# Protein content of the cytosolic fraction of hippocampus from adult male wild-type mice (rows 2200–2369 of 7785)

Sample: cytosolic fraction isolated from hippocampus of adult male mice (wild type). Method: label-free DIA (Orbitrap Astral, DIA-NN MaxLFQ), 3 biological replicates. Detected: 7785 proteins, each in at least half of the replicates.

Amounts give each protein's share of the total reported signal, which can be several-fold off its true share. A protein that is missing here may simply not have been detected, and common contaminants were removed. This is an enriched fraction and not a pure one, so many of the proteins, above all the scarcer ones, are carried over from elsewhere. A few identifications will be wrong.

Ankrd28 [Q505D1]: 33 ppm, known location: nucleus and nucleoplasm; Luc7l2 [Q7TNC4]: 33 ppm, known location: nucleus and nucleoplasm; Bola1 [Q9D8S9]: 33 ppm, known location: mitochondrion; Nlgn3 [Q8BYM5]: 33 ppm, known location: cell membrane and synapse; Tmx3 [Q8BXZ1]: 33 ppm, known location: endoplasmic reticulum; Btbd17 [Q9DB72]: 33 ppm, known location: secreted; G3bp1 [P97855]: 33 ppm, known location: cytoplasm and cytosol; Vps35l [Q8BWQ6]: 33 ppm, known location: membrane and endosome.
Tm9sf2 [P58021]: 33 ppm, known location: endosome membrane and Golgi; Cntfr [O88507]: 33 ppm, known location: cell membrane; Skic8 [Q9ERF3]: 33 ppm, known location: nucleus and cytoplasm; Mtap [Q9CQ65]: 33 ppm, known location: cytoplasm and nucleus; Tpd52 [Q62393]: 33 ppm; Tbcel [Q8C5W3]: 33 ppm, known location: cytoplasm and cytoskeleton; Bola2 [Q8BGS2]: 33 ppm, known location: cytoplasm and nucleus; Arih1 [Q9Z1K5]: 33 ppm, known location: cytoplasm and nucleus.
Avl9 [Q80U56]: 33 ppm, known location: recycling endosome and membrane; Lrrc40 [Q9CRC8]: 33 ppm; Plrg1 [Q922V4]: 33 ppm, known location: nucleus; Vps28 [Q9D1C8]: 33 ppm, known location: cell membrane and late endosome membrane; Mtch2 [Q791V5]: 33 ppm, known location: mitochondrion; Mapk9 [Q9WTU6]: 33 ppm, known location: cytoplasm and nucleus; Ak3 [Q9WTP7]: 33 ppm, known location: mitochondrion; Chkb [O55229]: 33 ppm.
Dpf1 [Q9QX66]: 33 ppm, known location: cytoplasm and nucleus; St8sia3 [Q64689]: 32 ppm, known location: Golgi; Usp46 [P62069]: 32 ppm, known location: cytoplasm; Plxna4 [Q80UG2]: 32 ppm, known location: cell membrane; Nf1 [Q04690]: 32 ppm, known location: nucleus and nucleolus; Folr1 [P35846]: 32 ppm, known location: cell membrane and apical cell membrane; Surf2 [P09926]: 32 ppm; Dcaf6 [Q9DC22]: 32 ppm, known location: nucleus.
Rprd1a [Q8VDS4]: 32 ppm, known location: nucleus; Tmed7: 32 ppm; Clic1 [Q9Z1Q5]: 32 ppm, known location: nucleus and cytoplasm; Bcap31 [Q61335]: 32 ppm, known location: endoplasmic reticulum; Trappc4 [Q9ES56]: 32 ppm, known location: postsynaptic cell membrane and Golgi; Septin2 [P42208]: 32 ppm, known location: cytoplasm and cytoskeleton; Strip1 [Q8C079]: 32 ppm, known location: cytoplasm; Vti1a [O89116]: 32 ppm, known location: Golgi.
Ccny [Q8BGU5]: 32 ppm, known location: cell membrane; Msra [Q9D6Y7]: 32 ppm, known location: mitochondrion and cytoplasm; Slitrk4 [Q810B8]: 32 ppm, known location: membrane and cell membrane; Kifap3 [P70188]: 32 ppm; Fxr2 [Q9WVR4]: 32 ppm, known location: cytoplasm and cytoplasmic ribonucleoprotein granule; Eif4a3 [Q91VC3]: 32 ppm, known location: nucleus and cytoplasm; Hint2 [Q9D0S9]: 32 ppm, known location: mitochondrion; Snta1 [Q61234]: 32 ppm, known location: cell membrane and sarcolemma.
Ilkap [Q8R0F6]: 32 ppm, known location: cytoplasm; Pex1 [Q5BL07]: 32 ppm, known location: cytoplasm and cytosol; Src [P05480]: 32 ppm, known location: cell membrane and mitochondrion; Gpr37l1 [Q99JG2]: 32 ppm, known location: cell membrane and cell projection; Dnajc7 [Q9QYI3]: 32 ppm, known location: cytoplasm and nucleus; Brinp1 [Q920P3]: 32 ppm, known location: cytoplasm; Ttc39c [Q8VE09]: 32 ppm; Dlgap4 [B1AZP2]: 32 ppm, known location: membrane.
Ube2f [Q9CY34]: 32 ppm; Acot9 [Q9R0X4]: 32 ppm, known location: mitochondrion; Prune2 [Q52KR3]: 32 ppm, known location: cytoplasm; Cbs [Q91WT9]: 32 ppm, known location: cytoplasm and nucleus; Rps6ka2 [Q9WUT3]: 31 ppm, known location: nucleus and cytoplasm; Mon2 [Q80TL7]: 31 ppm, known location: early endosome membrane; Ubl4a [P21126]: 31 ppm, known location: cytoplasm and cytosol; Hck [P08103]: 31 ppm, known location: cytoplasmic vesicle and secretory vesicle.
Ppp2r5b [Q6PD28]: 31 ppm, known location: cytoplasm; Gprasp1 [Q5U4C1]: 31 ppm, known location: cytoplasm; F8a1 [Q00558]: 31 ppm, known location: cytoplasm and nucleus; Hectd3 [Q3U487]: 31 ppm, known location: cytoplasm and perinuclear region; Aldh4a1 [Q8CHT0]: 31 ppm, known location: mitochondrion; Washc5 [Q8C2E7]: 31 ppm, known location: cytoplasm and cytosol; Cdc34 [Q8CFI2]: 31 ppm, known location: cytoplasm and nucleus; Aldoart2: 31 ppm.
Ddi2 [A2ADY9]: 31 ppm, known location: cytoplasm and cytosol; Serpina1b [P22599]: 31 ppm, known location: secreted; Rbm14 [Q8C2Q3]: 31 ppm, known location: nucleus and nucleolus; Lrrtm4 [Q80XG9]: 31 ppm, known location: cell membrane and postsynaptic cell membrane; Ssu72 [Q9CY97]: 31 ppm, known location: nucleus and cytoplasm; Scamp4 [Q9JKV5]: 31 ppm, known location: membrane; Plppr4 [Q7TME0]: 31 ppm, known location: postsynaptic density membrane; Pdhx [Q8BKZ9]: 31 ppm, known location: mitochondrion.
Ankrd13a [Q80UP5]: 31 ppm, known location: cell membrane and late endosome; Mepce [Q8K3A9]: 31 ppm, known location: nucleus; Tsr2 [Q8C8T8]: 31 ppm; Ktn1 [Q61595]: 31 ppm, known location: endoplasmic reticulum; Inpp5k [Q8C5L6]: 31 ppm, known location: endoplasmic reticulum and cytoplasm; Upf2 [A2AT37]: 31 ppm, known location: cytoplasm and perinuclear region; Cnih2 [O35089]: 31 ppm, known location: endoplasmic reticulum and postsynaptic density; Mapk8ip3 [Q9ESN9]: 31 ppm, known location: cytoplasm and Golgi.
Mtx3: 31 ppm; Arfgef3 [Q3UGY8]: 31 ppm, known location: cytoplasmic vesicle and secretory vesicle; Hdgfl3 [Q9JMG7]: 31 ppm, known location: nucleus; Elavl1 [P70372]: 31 ppm, known location: cytoplasm and nucleus; Nlgn2 [Q69ZK9]: 31 ppm, known location: cell membrane and postsynaptic cell membrane; Sh3gl3 [Q62421]: 31 ppm, known location: cytoplasm and early endosome membrane; Cd82 [P40237]: 31 ppm, known location: cell membrane and cytoplasmic vesicle; Ahsg [P29699]: 31 ppm, known location: secreted.
Phkb [Q7TSH2]: 30 ppm, known location: cell membrane; Ptpn3 [A2ALK8]: 30 ppm, known location: cell membrane and cytoplasm; Psmg1 [Q9JK23]: 30 ppm, known location: cytoplasm and endoplasmic reticulum; Iba57 [Q8CAK1]: 30 ppm, known location: mitochondrion; Plcl1 [Q3USB7]: 30 ppm, known location: cytoplasm; Nacad [Q5SWP3]: 30 ppm, known location: cytoplasm and nucleus; Igbp1 [Q61249]: 30 ppm, known location: cytoplasm; Scly [Q9JLI6]: 30 ppm, known location: cytoplasm and cytosol.
Gtf2i [Q9ESZ8]: 30 ppm, known location: cytoplasm and nucleus; Tkfc [Q8VC30]: 30 ppm; Nudt21 [Q9CQF3]: 30 ppm, known location: nucleus and cytoplasm; Myo6 [Q64331]: 30 ppm, known location: Golgi and nucleus; H2ac15 [Q8CGP7]: 30 ppm, known location: nucleus and chromosome; Sdha [Q8K2B3]: 30 ppm, known location: mitochondrion; Eif2b1 [Q99LC8]: 30 ppm, known location: cytoplasm and cytosol; Auh [Q9JLZ3]: 30 ppm, known location: mitochondrion.
Pdlim1 [O70400]: 30 ppm, known location: cytoplasm and cytoskeleton; Ccdc6 [D3YZP9]: 30 ppm, known location: cytoplasm and cytoskeleton; Herc4 [Q6PAV2]: 30 ppm, known location: cytoplasm and cytosol; Tanc2 [A2A690]: 30 ppm, known location: cell projection and dendritic spine; Cog2 [Q921L5]: 30 ppm, known location: Golgi; Acbd6 [Q9D061]: 30 ppm, known location: cytoplasm and nucleus; Sez6l2 [Q4V9Z5]: 30 ppm, known location: cell membrane and endoplasmic reticulum; Snrnp200 [Q6P4T2]: 30 ppm, known location: nucleus.
Ostf1 [Q62422]: 30 ppm, known location: cytoplasm; Ccdc22 [Q9JIG7]: 30 ppm, known location: endosome and cytoplasm; Rmdn3 [Q3UJU9]: 30 ppm, known location: mitochondrion and cytoplasm; Sf3b2 [Q3UJB0]: 30 ppm, known location: nucleus; Ddx25 [Q9QY15]: 30 ppm, known location: cytoplasm and nucleus; Herc2 [Q4U2R1]: 30 ppm, known location: cytoplasm and cytoskeleton; Syt7 [Q9R0N7]: 30 ppm, known location: cell membrane and presynaptic cell membrane; Lnpep [Q8C129]: 30 ppm, known location: cell membrane and endomembrane system.
Camsap2 [Q8C1B1]: 30 ppm, known location: cytoplasm and cytoskeleton; Iqsec2 [Q5DU25]: 30 ppm, known location: cytoplasm; Slc7a5 [Q9Z127]: 30 ppm, known location: apical cell membrane and cell membrane; Nrxn3: 30 ppm; Acy1 [Q99JW2]: 29 ppm, known location: cytoplasm; Arid1b [E9Q4N7]: 29 ppm, known location: nucleus; Nudt5 [Q9JKX6]: 29 ppm, known location: nucleus; Srsf6 [Q3TWW8]: 29 ppm, known location: nucleus.
Adgrl2 [Q8JZZ7]: 29 ppm, known location: postsynaptic cell membrane; Srrt [Q99MR6]: 29 ppm, known location: nucleus and nucleoplasm; Trim9 [Q8C7M3]: 29 ppm, known location: cytoplasm and cell projection; Dgke [Q9R1C6]: 29 ppm, known location: membrane and cytoplasm; Rbm17 [Q8JZX4]: 29 ppm, known location: nucleus; Hid1 [Q8R1F6]: 29 ppm, known location: cytoplasm and Golgi; Rer1 [Q9CQU3]: 29 ppm, known location: Golgi; Elp4 [Q9ER73]: 29 ppm, known location: cytoplasm and nucleus.
Hsd17b12 [O70503]: 29 ppm, known location: endoplasmic reticulum; Syn3 [Q8JZP2]: 29 ppm, known location: cytoplasmic vesicle and secretory vesicle; Txndc5 [Q91W90]: 29 ppm, known location: endoplasmic reticulum; Stk11 [Q9WTK7]: 29 ppm, known location: nucleus and cytoplasm; Ccdc93 [Q7TQK5]: 29 ppm, known location: early endosome; Cdh13 [Q9WTR5]: 29 ppm, known location: cell membrane and cytoplasm; Snx30 [Q8CE50]: 29 ppm, known location: early endosome membrane; Me2 [Q99KE1]: 29 ppm, known location: mitochondrion.
Xdh [Q00519]: 29 ppm, known location: cytoplasm and peroxisome; Tial1 [P70318]: 29 ppm, known location: nucleus and cytoplasm; Osbpl2 [Q8BX94]: 29 ppm, known location: cytoplasm and cytosol; Ppp1r2 [Q9DCL8]: 29 ppm; Snx15 [Q91WE1]: 29 ppm, known location: cytoplasm and membrane; Gstm2 [P15626]: 29 ppm, known location: cytoplasm; Nt5c3b [Q3UFY7]: 29 ppm, known location: cytoplasm; Rasal2: 29 ppm.
Rpl37a [P61514]: 29 ppm, known location: cytoplasm; Inpp5f [Q8CDA1]: 29 ppm, known location: membrane and clathrin-coated pit; Trappc11 [B2RXC1]: 29 ppm, known location: Golgi; Snf8 [Q9CZ28]: 29 ppm, known location: cytoplasm and endosome membrane; Khdrbs1 [Q60749]: 29 ppm, known location: nucleus and cytoplasm; Brcc3 [P46737]: 29 ppm, known location: nucleus and cytoplasm; Cpt1c [Q8BGD5]: 29 ppm, known location: synapse and cell projection; Mpst [Q99J99]: 29 ppm, known location: cytoplasm and mitochondrion.
Dip2b [Q3UH60]: 29 ppm, known location: cell projection and dendrite; Apc [Q61315]: 29 ppm, known location: cell junction and adherens junction.